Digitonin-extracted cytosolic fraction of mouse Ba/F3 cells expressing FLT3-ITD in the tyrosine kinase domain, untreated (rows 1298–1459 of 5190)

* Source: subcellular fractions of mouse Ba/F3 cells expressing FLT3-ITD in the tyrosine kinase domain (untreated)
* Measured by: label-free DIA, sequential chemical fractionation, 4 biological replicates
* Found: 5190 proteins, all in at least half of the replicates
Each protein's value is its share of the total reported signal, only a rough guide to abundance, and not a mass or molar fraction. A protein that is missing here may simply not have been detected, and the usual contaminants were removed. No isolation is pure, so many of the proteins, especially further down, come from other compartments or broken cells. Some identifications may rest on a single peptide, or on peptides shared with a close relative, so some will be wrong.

1298. Rab44 – Ras-related protein Rab-44 | 89 ppm, annotated in: cell membrane
1299. Lyar – Cell growth-regulating nucleolar protein | 88 ppm, annotated in: nucleus and nucleolus
1300. Hs1bp3 – HCLS1-binding protein 3 | 88 ppm
1301. Smndc1 – Survival of motor neuron-related-splicing factor 30 | 88 ppm, annotated in: nucleus and cajal body
1302. Ndrg3 – Protein NDRG3 | 88 ppm
1303. Lrpap1 – Alpha-2-macroglobulin receptor-associated protein | 88 ppm, annotated in: rough endoplasmic reticulum lumen and endoplasmic reticulum
1304. Rnps1 – RNA-binding protein with serine-rich domain 1 | 88 ppm, annotated in: nucleus and cytoplasm
1305. Napsa – Napsin-A | 88 ppm, detected in 3 of 4, annotated in: secreted
1306. Ncaph – Condensin complex subunit 2 | 87 ppm, annotated in: nucleus and cytoplasm
1307. Pgm3 – Phosphoacetylglucosamine mutase | 87 ppm
1308. Hnrnph2 – Heterogeneous nuclear ribonucleoprotein H2 | 87 ppm, annotated in: nucleus and nucleoplasm
1309. Eipr1 – EARP and GARP complex-interacting protein 1 | 87 ppm, annotated in: Golgi
1310. Crlf3 – Cytokine receptor-like factor 3 | 87 ppm, annotated in: cytoplasm
1311. Psmb5 – Proteasome subunit beta type-5 | 86 ppm, annotated in: cytoplasm and nucleus
1312. Vps33b – Vacuolar protein sorting-associated protein 33B | 86 ppm, annotated in: late endosome membrane and lysosome
1313. Usp47 – Ubiquitin carboxyl-terminal hydrolase 47 | 86 ppm, annotated in: cytoplasm
1314. Saal1 – Protein SAAL1 | 86 ppm, annotated in: nucleus
1315. Ahcyl1 – S-adenosylhomocysteine hydrolase-like protein 1 | 86 ppm, annotated in: endoplasmic reticulum and cytoplasm
1316. Plin2 – Perilipin-2 | 86 ppm, annotated in: membrane and lipid droplet
1317. Iqgap2 – Ras GTPase-activating-like protein IQGAP2 | 86 ppm
1318. Sf3a1 – Splicing factor 3A subunit 1 | 86 ppm, annotated in: nucleus
1319. Abhd14b – Putative protein-lysine deacylase ABHD14B | 86 ppm, annotated in: cytoplasm and nucleus
1320. Larp7 – La-related protein 7 | 86 ppm, annotated in: nucleus and nucleoplasm
1321. Mta2 – Metastasis-associated protein MTA2 | 86 ppm, annotated in: nucleus
1322. Rpap3 – RNA polymerase II-associated protein 3 | 86 ppm
1323. Lmf1 – Lipase maturation factor 1 | 86 ppm, annotated in: endoplasmic reticulum
1324. Pspc1 – Paraspeckle component 1 | 86 ppm, annotated in: nucleus and nucleolus
1325. Tiprl – TIP41-like protein | 86 ppm, annotated in: cytoplasm
1326. Nek7 – Serine/threonine-protein kinase Nek7 | 86 ppm, annotated in: nucleus and cytoplasm
1327. Hmgcs1 – Hydroxymethylglutaryl-CoA synthase, cytoplasmic | 85 ppm, annotated in: cytoplasm
1328. Ube2f – NEDD8-conjugating enzyme UBE2F | 85 ppm
1329. Myo9b – Unconventional myosin-IXb | 85 ppm, annotated in: cytoplasm and cell cortex
1330. Arhgap25 – Rho GTPase-activating protein 25 | 85 ppm
1331. Drg2 – Developmentally-regulated GTP-binding protein 2 | 85 ppm, annotated in: nucleus and cytoplasm
1332. Ptk2b – Protein-tyrosine kinase 2-beta | 85 ppm, annotated in: cytoplasm and perinuclear region
1333. Vcpip1 – Deubiquitinating protein VCPIP1 | 85 ppm, annotated in: nucleus and cytoplasm
1334. Sec24c | 85 ppm
1335. Cops7a – COP9 signalosome complex subunit 7a | 85 ppm, annotated in: cytoplasm and nucleus
1336. Eif2b1 – Translation initiation factor eIF2B subunit alpha | 85 ppm, annotated in: cytoplasm and cytosol
1337. Csk – Tyrosine-protein kinase CSK | 85 ppm, annotated in: cytoplasm and cell membrane
1338. Arhgap17 – Rho GTPase-activating protein 17 | 85 ppm, annotated in: membrane and cytoplasm
1339. Get4 – Golgi to ER traffic protein 4 homolog | 84 ppm, annotated in: cytoplasm and cytosol
1340. Fmnl1 – Formin-like protein 1 | 84 ppm, annotated in: cytoplasm and cell membrane
1341. Sec24a – Protein transport protein Sec24A | 84 ppm, annotated in: cytoplasmic vesicle and copii-coated vesicle membrane
1342. Polr2c – DNA-directed RNA polymerase II subunit RPB3 | 84 ppm, annotated in: nucleus
1343. Acsl4 – Long-chain-fatty-acid--CoA ligase 4 | 84 ppm, annotated in: mitochondrion and peroxisome
1344. Sf3a3 – Splicing factor 3A subunit 3 | 84 ppm, annotated in: nucleus
1345. Sod2 – Superoxide dismutase [Mn], mitochondrial | 84 ppm, detected in 3 of 4, annotated in: mitochondrion
1346. Dus3l – tRNA-dihydrouridine(47) synthase [NAD(P)(+)]-like | 83 ppm
1347. Lancl1 – Glutathione S-transferase LANCL1 | 83 ppm, annotated in: cytoplasm and cell membrane
1348. Gak – Cyclin-G-associated kinase | 83 ppm, annotated in: cytoplasm and perinuclear region
1349. Gemin2 – Gem-associated protein 2 | 83 ppm, annotated in: nucleus and gem
1350. Hexa – Beta-hexosaminidase subunit alpha | 83 ppm, annotated in: lysosome
1351. Hspa14 – Heat shock 70 kDa protein 14 | 83 ppm, annotated in: cytoplasm and cytosol
1352. Qtrt2 – Queuine tRNA-ribosyltransferase accessory subunit 2 | 83 ppm, annotated in: cytoplasm and mitochondrion
1353. Pdcl3 – Phosducin-like protein 3 | 83 ppm, annotated in: cytoplasm and perinuclear region
1354. Mrpl54 – Large ribosomal subunit protein mL54 | 83 ppm, detected in 3 of 4, annotated in: mitochondrion
1355. Purb – Transcriptional regulator protein Pur-beta | 83 ppm, annotated in: nucleus
1356. Wdr77 – Methylosome protein WDR77 | 83 ppm, annotated in: nucleus and cytoplasm
1357. Mcrip1 – Mapk-regulated corepressor-interacting protein 1 | 83 ppm, annotated in: nucleus and cytoplasm
1358. Pdxdc1 – Pyridoxal-dependent decarboxylase domain-containing protein 1 | 82 ppm
1359. Psmd10 – 26S proteasome non-ATPase regulatory subunit 10 | 82 ppm, annotated in: cytoplasm and nucleus
1360. Dcxr – L-xylulose reductase | 82 ppm, annotated in: membrane and apical cell membrane
1361. Bag2 – BAG family molecular chaperone regulator 2 | 82 ppm
1362. Arf5 – ADP-ribosylation factor 5 | 82 ppm, annotated in: Golgi and cytoplasm
1363. Tpd52 – Tumor protein D52 | 82 ppm
1364. Chmp5 – Charged multivesicular body protein 5 | 81 ppm, annotated in: cytoplasm and cytosol
1365. Ciao1 – Probable cytosolic iron-sulfur protein assembly protein CIAO1 | 81 ppm, annotated in: cytoplasm
1366. Zfp36l2 – mRNA decay activator protein ZFP36L2 | 81 ppm, annotated in: nucleus and cytoplasm
1367. Ppp6r2 – Serine/threonine-protein phosphatase 6 regulatory subunit 2 | 81 ppm, annotated in: cytoplasm
1368. Cep55 – Centrosomal protein of 55 kDa | 81 ppm, annotated in: cytoplasm and cytoskeleton
1369. Acat2 – Acetyl-CoA acetyltransferase, cytosolic | 81 ppm, annotated in: cytoplasm and cytosol
1370. Pus10 – tRNA pseudouridine synthase Pus10 | 81 ppm, annotated in: nucleus and cytoplasm
1371. Uspl1 – SUMO-specific isopeptidase USPL1 | 81 ppm, annotated in: nucleus and cajal body
1372. Gnai3 – Guanine nucleotide-binding protein G(i) subunit alpha-3 | 81 ppm, annotated in: cytoplasm and cell membrane
1373. Tex30 – Testis-expressed protein 30 | 81 ppm
1374. Fip1l1 – Pre-mRNA 3'-end-processing factor FIP1 | 80 ppm, annotated in: nucleus
1375. Ube3a – Ubiquitin-protein ligase E3A | 80 ppm, annotated in: cytoplasm and nucleus
1376. Gtf2b – Transcription initiation factor IIB | 80 ppm, annotated in: nucleus and chromosome
1377. Tradd – Tumor necrosis factor receptor type 1-associated DEATH domain protein | 80 ppm, annotated in: nucleus and cytoplasm
1378. Hectd1 – E3 ubiquitin-protein ligase HECTD1 | 80 ppm
1379. Ap2a1 – AP-2 complex subunit alpha-1 | 80 ppm, annotated in: cell membrane and membrane
1380. Ipo8 – Importin-8 | 80 ppm, annotated in: cytoplasm and nucleus
1381. Ccdc124 – Coiled-coil domain-containing protein 124 | 80 ppm, annotated in: cytoplasm and cytoskeleton
1382. Add1 – Alpha-adducin | 80 ppm, annotated in: cytoplasm and cytoskeleton
1383. Fxn – Frataxin, mitochondrial | 80 ppm, detected in 3 of 4, annotated in: mitochondrion and cytoplasm
1384. Ilk – Scaffold protein ILK | 79 ppm, annotated in: cell junction and focal adhesion
1385. Bud23 – 18S rRNA (guanine-N(7))-methyltransferase | 79 ppm, annotated in: nucleus and nucleoplasm
1386. Ccdc88b – Coiled-coil domain-containing protein 88B | 79 ppm, annotated in: membrane and cytoplasm
1387. Srpk1 – SRSF protein kinase 1 | 79 ppm, annotated in: cytoplasm and nucleus
1388. Tomm34 – Mitochondrial import receptor subunit TOM34 | 79 ppm, annotated in: cytoplasm and mitochondrion
1389. Gcc1 – GRIP and coiled-coil domain-containing protein 1 | 79 ppm, annotated in: cytoplasm and Golgi
1390. Eif4a3 – Eukaryotic initiation factor 4A-III | 79 ppm, annotated in: nucleus and cytoplasm
1391. Slc7a1 – High affinity cationic amino acid transporter 1 | 79 ppm, annotated in: cell membrane
1392. Add3 – Gamma-adducin | 79 ppm, annotated in: cytoplasm and cytoskeleton
1393. Ubtf – Nucleolar transcription factor 1 | 79 ppm, annotated in: nucleus and nucleolus
1394. Paox – Peroxisomal N(1)-acetyl-spermine/spermidine oxidase | 79 ppm, annotated in: peroxisome and cytoplasm
1395. Nucb1 – Nucleobindin-1 | 78 ppm, annotated in: Golgi and cytoplasm
1396. Nup43 – Nucleoporin Nup43 | 78 ppm, annotated in: chromosome and centromere
1397. Rab5c – Ras-related protein Rab-5C | 78 ppm, annotated in: cell membrane and early endosome membrane
1398. Fam98b – Protein FAM98B | 78 ppm, annotated in: nucleus and cytoplasm
1399. Pelo – Protein pelota homolog | 78 ppm, annotated in: cytoplasm
1400. Bloc1s6 – Biogenesis of lysosome-related organelles complex 1 subunit 6 | 78 ppm, annotated in: cytoplasm and membrane
1401. Sep-06 | 78 ppm
1402. Rnf181 – E3 ubiquitin-protein ligase RNF181 | 78 ppm
1403. Rexo2 – Oligoribonuclease, mitochondrial | 78 ppm, annotated in: mitochondrion and cytoplasm
1404. Ttc27 – Tetratricopeptide repeat protein 27 | 78 ppm
1405. Otud6b – Deubiquitinase OTUD6B | 78 ppm
1406. Map2k2 – Dual specificity mitogen-activated protein kinase kinase 2 | 78 ppm, annotated in: cytoplasm and membrane
1407. Lactb2 – Endoribonuclease LACTB2 | 78 ppm, annotated in: mitochondrion
1408. Ube2t – Ubiquitin-conjugating enzyme E2 T | 77 ppm, annotated in: nucleus
1409. Dbr1 – Lariat debranching enzyme | 77 ppm, annotated in: nucleus
1410. Xpo5 – Exportin-5 | 77 ppm, annotated in: nucleus and cytoplasm
1411. Gdi1 – Rab GDP dissociation inhibitor alpha | 77 ppm, annotated in: cytoplasm and Golgi
1412. Ubfd1 – Ubiquitin domain-containing protein UBFD1 | 77 ppm
1413. Srp68 – Signal recognition particle subunit SRP68 | 77 ppm, annotated in: cytoplasm and nucleus
1414. Zc3hav1 – Zinc finger CCCH-type antiviral protein 1 | 77 ppm, annotated in: cytoplasm and nucleus
1415. Cbl – E3 ubiquitin-protein ligase CBL | 77 ppm, annotated in: cytoplasm and cell membrane
1416. Anapc1 – Anaphase-promoting complex subunit 1 | 77 ppm
1417. Ugdh – UDP-glucose 6-dehydrogenase | 77 ppm
1418. Rasal3 – RAS protein activator like-3 | 77 ppm, annotated in: cytoplasm and cell cortex
1419. Ankrd10 – Ankyrin repeat domain-containing protein 10 | 77 ppm
1420. Sarnp – SAP domain-containing ribonucleoprotein | 77 ppm, annotated in: nucleus
1421. Actr1b – Beta-centractin | 77 ppm, annotated in: cytoplasm and cytoskeleton
1422. Pole3 – DNA polymerase epsilon subunit 3 | 77 ppm, annotated in: nucleus
1423. Supt6h – Transcription elongation factor SPT6 | 77 ppm, annotated in: nucleus
1424. Parp1 – Poly [ADP-ribose] polymerase 1 | 77 ppm, annotated in: chromosome and nucleus
1425. Prmt7 – Protein arginine N-methyltransferase 7 | 77 ppm, annotated in: cytoplasm and cytosol
1426. Ube2h – Ubiquitin-conjugating enzyme E2 H | 77 ppm
1427. Vav1 – Proto-oncogene vav | 77 ppm
1428. Pgghg – Protein-glucosylgalactosylhydroxylysine glucosidase | 77 ppm
1429. Calcoco1 – Calcium-binding and coiled-coil domain-containing protein 1 | 77 ppm, annotated in: cytoplasm and nucleus
1430. Exosc5 – Exosome complex component RRP46 | 76 ppm, annotated in: nucleus and nucleolus
1431. Shmt2 – Serine hydroxymethyltransferase, mitochondrial | 76 ppm, annotated in: mitochondrion and cytoplasm
1432. Acap1 – Arf-GAP with coiled-coil, ANK repeat and PH domain-containing protein 1 | 76 ppm, annotated in: recycling endosome membrane
1433. Edc3 – Enhancer of mRNA-decapping protein 3 | 76 ppm, annotated in: cytoplasm and p-body
1434. Mapk12 – Mitogen-activated protein kinase 12 | 76 ppm, annotated in: cytoplasm and nucleus
1435. Pcdhb3 | 76 ppm
1436. Dapp1 – Dual adapter for phosphotyrosine and 3-phosphotyrosine and 3-phosphoinositide | 76 ppm, annotated in: cytoplasm and membrane
1437. 4931406C07Rik | 76 ppm
1438. Bsg – Basigin | 76 ppm, annotated in: cell membrane and photoreceptor inner segment
1439. Rap1gds1 – Rap1 GTPase-GDP dissociation stimulator 1 | 76 ppm, annotated in: cytoplasm and cytosol
1440. Pdcd4 – Programmed cell death protein 4 | 76 ppm, annotated in: nucleus and cytoplasm
1441. Dctn4 – Dynactin subunit 4 | 76 ppm, annotated in: cytoplasm and cytoskeleton
1442. Rwdd2b – RWD domain-containing protein 2B | 76 ppm
1443. Washc2 – WASH complex subunit 2 | 76 ppm, annotated in: early endosome membrane and cell membrane
1444. Sec24d | 76 ppm
1445. Bysl – Bystin | 76 ppm, annotated in: cytoplasm and nucleus
1446. Exosc8 – Exosome complex component RRP43 | 76 ppm, annotated in: cytoplasm and nucleus
1447. Msra – Mitochondrial peptide methionine sulfoxide reductase | 76 ppm, annotated in: mitochondrion and cytoplasm
1448. Pin4 – Peptidyl-prolyl cis-trans isomerase NIMA-interacting 4 | 76 ppm, annotated in: nucleus and nucleolus
1449. Dera – Deoxyribose-phosphate aldolase | 76 ppm, annotated in: cytoplasm and cytoplasmic granule
1450. Tra2b – Transformer-2 protein homolog beta | 76 ppm, annotated in: nucleus
1451. Trmt1 – tRNA (guanine(26)-N(2))-dimethyltransferase | 76 ppm, annotated in: mitochondrion and nucleus
1452. Oxct1 – Succinyl-CoA:3-ketoacid coenzyme A transferase 1, mitochondrial | 75 ppm, annotated in: mitochondrion
1453. Snrpf – Small nuclear ribonucleoprotein F | 75 ppm, annotated in: cytoplasm and cytosol
1454. Slc2a1 – Solute carrier family 2, facilitated glucose transporter member 1 | 75 ppm, annotated in: cell membrane and photoreceptor inner segment
1455. Cnot10 – CCR4-NOT transcription complex subunit 10 | 75 ppm, annotated in: cytoplasm and nucleus
1456. Ubash3b – Ubiquitin-associated and SH3 domain-containing protein B | 75 ppm, annotated in: cytoplasm and nucleus
1457. Birc6 – Dual E2 ubiquitin-conjugating enzyme/E3 ubiquitin-protein ligase BIRC6 | 75 ppm, annotated in: Golgi and endosome
1458. Ubqln4 – Ubiquilin-4 | 75 ppm, annotated in: nucleus and cytoplasm
1459. Lsm6 – U6 snRNA-associated Sm-like protein LSm6 | 75 ppm, annotated in: cytoplasm and nucleus